Phosphatidate cytidylyltransferase 2 (CDS2), Bos taurus [A0JNC1]

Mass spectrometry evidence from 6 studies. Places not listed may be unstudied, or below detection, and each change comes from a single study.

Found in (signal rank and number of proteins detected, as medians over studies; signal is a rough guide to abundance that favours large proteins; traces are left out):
  peripheral blood lymphocytes [rank 640 of 1900 (1 study)]
  anterior pituitary [rank 1200 of 3800 (1 study)]
  kidney [rank 2200 of 5200 (1 study)]
  arcuate nucleus [rank 2400 of 4300 (1 study)]
  granulosa cells [rank 2800 of 4100 (1 study)]

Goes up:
  conventional differentiation medium vs undifferentiated myoblasts in myoblast medium [primary bovine myoblast lines derived from skeletal muscle and expanded in culture]: 1.7x (n=2)